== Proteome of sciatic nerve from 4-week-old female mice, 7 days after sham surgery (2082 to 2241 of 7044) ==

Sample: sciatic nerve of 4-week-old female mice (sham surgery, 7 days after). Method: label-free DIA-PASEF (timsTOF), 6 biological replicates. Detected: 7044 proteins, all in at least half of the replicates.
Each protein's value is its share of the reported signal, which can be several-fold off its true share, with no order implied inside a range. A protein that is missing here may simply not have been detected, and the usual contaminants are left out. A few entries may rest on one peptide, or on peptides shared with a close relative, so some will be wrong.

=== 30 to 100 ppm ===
• Abca9, ATP-binding cassette sub-family A member 9
• Abcf1, ATP-binding cassette sub-family F member 1
• Abcf2, ATP-binding cassette sub-family F member 2
• Abhd4, (Lyso)-N-acylphosphatidylethanolamine lipase
• Acad10, Acyl-CoA dehydrogenase family member 10
• Acad9, Complex I assembly factor ACAD9, mitochondrial
• Acox1, Peroxisomal acyl-coenzyme A oxidase 1
• Adrm1, Proteasomal ubiquitin receptor ADRM1
• Akr1b8, Aldose reductase-related protein 2
• Aldh18a1, Delta-1-pyrroline-5-carboxylate synthase
• Ap1s2, AP-1 complex subunit sigma-2
• Ap3b2, AP-3 complex subunit beta-2
• Ap3s1, AP-3 complex subunit sigma-1
• Arhgap17, Rho GTPase-activating protein 17
• Arhgef6/Arhgef7, Rho guanine nucleotide exchange factor 6
• Arl2, ADP-ribosylation factor-like protein 2
• Atp8a1, Phospholipid-transporting ATPase IA
• Baz1b, Tyrosine-protein kinase BAZ1B
• Bphl, Serine hydrolase BPHL
• Btf3l4, Transcription factor BTF3 homolog 4
• Bub3, Mitotic checkpoint protein BUB3
• Cad, Multifunctional protein CAD
• Carhsp1, Calcium-regulated heat stable protein 1
• Casq2, Calsequestrin-2
• Cc2d1b, Coiled-coil and C2 domain-containing protein 1B
• Ccny, Cyclin-Y
• Chp1, Calcineurin B homologous protein 1
• Cldn1, Claudin-1
• Clip2, CAP-Gly domain-containing linker protein 2
• Colgalt1, Procollagen galactosyltransferase 1
• Copz2, Coatomer subunit zeta-2
• Cpsf6, Cleavage and polyadenylation specificity factor subunit 6
• Csad, Cysteine sulfinic acid decarboxylase
• Cygb, Cytoglobin
• Dctn5, Dynactin subunit 5
• Ddx46, Probable ATP-dependent RNA helicase DDX46
• Dffa, DNA fragmentation factor subunit alpha
• Dnajb1, DnaJ homolog subfamily B member 1
• Dnajb11, DnaJ homolog subfamily B member 11
• Dock7, Dedicator of cytokinesis protein 7
• Ear2, Eosinophil cationic protein 2
• Efnb1, Ephrin-B1
• Elovl1, Very long chain fatty acid elongase 1
• Emd, Emerin
• Emilin2, EMILIN-2
• Enoph1, Enolase-phosphatase E1
• Ermp1, Endoplasmic reticulum metallopeptidase 1
• Esyt2, Extended synaptotagmin-2
• Fdxr, NADPH:adrenodoxin oxidoreductase, mitochondrial
• Fhl2, Four and a half LIM domains protein 2
• Fkbp1b, Peptidyl-prolyl cis-trans isomerase FKBP1B
• Fmo2, Dimethylaniline monooxygenase [N-oxide-forming] 2
• Fxr1, RNA-binding protein FXR1
• Gabarap/Gabarapl1/Gabarapl2, Gamma-aminobutyric acid receptor-associated protein
• Gak, Cyclin-G-associated kinase
• Gfpt1, Glutamine--fructose-6-phosphate aminotransferase [isomerizing] 1
• Gna12, Guanine nucleotide-binding protein subunit alpha-12
• Gnl1, Guanine nucleotide-binding protein-like 1
• Gphn, Gephyrin
• Gpx8, Probable glutathione peroxidase 8
• Gsk3a/Gsk3b, Glycogen synthase kinase-3 alpha
• Gskip, GSK3B-interacting protein
• Gss, Glutathione synthetase
• Gstz1, Maleylacetoacetate isomerase
• H6pd, GDH/6PGL endoplasmic bifunctional protein
• Hcls1, Hematopoietic lineage cell-specific protein
• Hook3, Protein Hook homolog 3
• Igbp1, Immunoglobulin-binding protein 1
• Isoc1, Isochorismatase domain-containing protein 1
• Isyna1, Inositol-3-phosphate synthase 1
• Itm2b, Integral membrane protein 2B
• Kif5c, Kinesin heavy chain isoform 5C
• Kirrel1, Kin of IRRE-like protein 1
• Lars1, Leucine--tRNA ligase, cytoplasmic
• Luc7l2, Putative RNA-binding protein Luc7-like 2
• Lzic, Protein LZIC
• Map1s, Microtubule-associated protein 1S
• Map2k3/Map2k6, Dual specificity mitogen-activated protein kinase kinase 3
• Map2k6, Dual specificity mitogen-activated protein kinase kinase 6
• Map7d2, MAP7 domain-containing protein 2
• Mccc1, Methylcrotonoyl-CoA carboxylase subunit alpha, mitochondrial
• Micos13, MICOS complex subunit MIC13
• Mpc1, Mitochondrial pyruvate carrier 1
• mt-Co3, Cytochrome c oxidase subunit 3
• Mtco1, Cytochrome c oxidase subunit 1
• Myef2, Myelin expression factor 2
• Myo1e/Myo1f, Unconventional myosin-Ie
• Myo9b, Unconventional myosin-IXb
• Necap2, Adaptin ear-binding coat-associated protein 2
• Nif3l1, NIF3-like protein 1
• Nipsnap3b, Protein NipSnap homolog 3B
• Nmral1, NmrA-like family domain-containing protein 1
• Nomo1, BOS complex subunit NOMO1
• Nucb2, Nucleobindin-2
• Ociad1, OCIA domain-containing protein 1
• Osbp, Oxysterol-binding protein 1
• Pacs2, Phosphofurin acidic cluster sorting protein 2
• Papss1, Bifunctional 3'-phosphoadenosine 5'-phosphosulfate synthase 1
• Parp3, Protein mono-ADP-ribosyltransferase PARP3
• Pcbd1, Pterin-4-alpha-carbinolamine dehydratase
• Pcca, Propionyl-CoA carboxylase alpha chain, mitochondrial
• Pcp4, Calmodulin regulator protein PCP4
• Pip4k2c, Phosphatidylinositol 5-phosphate 4-kinase type-2 gamma
• Pitpnb, Phosphatidylinositol transfer protein beta isoform
• Plaa, Phospholipase A-2-activating protein
• Plekho2, Pleckstrin homology domain-containing family O member 2
• Pon3, Serum paraoxonase/lactonase 3
• Ppp6c, Serine/threonine-protein phosphatase 6 catalytic subunit
• Prkaa1, 5'-AMP-activated protein kinase catalytic subunit alpha-1
• Prkar2b, cAMP-dependent protein kinase type II-beta regulatory subunit
• Prkcd, Protein kinase C delta type
• Prrc1, Protein PRRC1
• Ptgr3, Prostaglandin reductase-3
• Ptprj, Receptor-type tyrosine-protein phosphatase eta
• Puf60, Poly(U)-binding-splicing factor PUF60
• Qars1, Glutamine--tRNA ligase
• Rab4b, Ras-related protein Rab-4B
• Rbbp9, Serine hydrolase RBBP9
• Rbm14, RNA-binding protein 14
• Rbm39, RNA-binding protein 39
• Rbm8a, RNA-binding protein 8A
• Rnpep, Aminopeptidase B
• Rock1/Rock2, Rho-associated protein kinase 1
• Rras2, Ras-related protein R-Ras2
• Samm50, Sorting and assembly machinery component 50 homolog
• Scrn2, Secernin-2
• Sec23ip, SEC23-interacting protein
• Setd7, Histone-lysine N-methyltransferase SETD7
• Slc25a13, Electrogenic aspartate/glutamate antiporter SLC25A13, mitochondrial
• Slc27a4, Long-chain fatty acid transport protein 4
• Slc39a7, Zinc transporter SLC39A7
• Snrnp200, U5 small nuclear ribonucleoprotein 200 kDa helicase
• Snrpa, U1 small nuclear ribonucleoprotein A
• Snx27, Sorting nexin-27
• Snx4, Sorting nexin-4
• Spast, Spastin
• Spcs3, Signal peptidase complex subunit 3
• Srsf5, Serine/arginine-rich splicing factor 5
• Stx2, Syntaxin-2
• Stx4, Syntaxin-4
• Stxbp3, Syntaxin-binding protein 3
• Suclg2, Succinate--CoA ligase [GDP-forming] subunit beta, mitochondrial
• Sun2, SUN domain-containing protein 2
• Tacc1, Transforming acidic coiled-coil-containing protein 1
• Tbca, Tubulin-specific chaperone A
• Thnsl2, Threonine synthase-like 2
• Tm9sf3, Transmembrane 9 superfamily member 3
• Tomm40, Mitochondrial import receptor subunit TOM40 homolog
• Trappc3, Trafficking protein particle complex subunit 3
• Tsg101, Tumor susceptibility gene 101 protein
• Ubl5, Ubiquitin-like protein 5
• Ubr4, E3 ubiquitin-protein ligase UBR4
• Uqcrb, Cytochrome b-c1 complex subunit 7
• Uqcrh, Cytochrome b-c1 complex subunit 6, mitochondrial
• Vps51, Vacuolar protein sorting-associated protein 51 homolog
• Vwa8, von Willebrand factor A domain-containing protein 8
• Wdfy1, WD repeat and FYVE domain-containing protein 1
• Xpnpep2, Xaa-Pro aminopeptidase 2
• Yif1b, Protein YIF1B
• Zmpste24, CAAX prenyl protease 1 homolog